Title: C4B63_14g62 (Putative kinetoplast DNA-associated protein), Trypanosoma cruzi [A0A2V2VNK0]

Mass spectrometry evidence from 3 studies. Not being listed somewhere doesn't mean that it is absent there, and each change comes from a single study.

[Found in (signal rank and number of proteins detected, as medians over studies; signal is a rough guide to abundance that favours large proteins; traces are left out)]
- trypomastigotes; no. 170 of 2300 (1 study)
- cultured cells (Trypanosoma cruzi with Rattus norvegicus); no. 720 of 3100 (1 study)
- cultured cells; no. 2000 of 3200 (1 study)

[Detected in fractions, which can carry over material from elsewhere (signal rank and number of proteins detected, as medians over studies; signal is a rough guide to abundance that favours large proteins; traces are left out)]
- cultured cells, soluble fraction; no. 600 of 2000 (1 study)

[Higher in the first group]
- Trypanosoma cruzi Sylvio X10 metacyclic trypomastigotes purified from culture vs Trypanosoma cruzi Sylvio X10 epimastigotes from axenic culture; metacyclic trypomastigotes vs epimastigotes: 1.6x (n=4)
- Trypanosoma cruzi Sylvio X10 amastigotes purified from infected H9-C2 cardiomyocyte cultures vs Trypanosoma cruzi Sylvio X10 epimastigotes from axenic culture; amastigotes vs epimastigotes: 6.9x (n=4)
- Trypanosoma cruzi Sylvio X10 cell culture-derived trypomastigotes from infected H9-C2 cardiomyocyte cultures vs Trypanosoma cruzi Sylvio X10 epimastigotes from axenic culture; cell-derived trypomastigotes vs epimastigotes: 3.4x (n=4)